Daphnia magna Cytosolic non-specific dipeptidase (APZ42_034333) [A0A164K3A5]

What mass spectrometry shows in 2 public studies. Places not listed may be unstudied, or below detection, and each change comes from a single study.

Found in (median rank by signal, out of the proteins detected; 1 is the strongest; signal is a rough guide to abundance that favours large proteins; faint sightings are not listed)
  whole organism  #210 of 2300 (1 study)
  gut  #350 of 5000 (1 study)
  whole body  #620 of 4400 (1 study)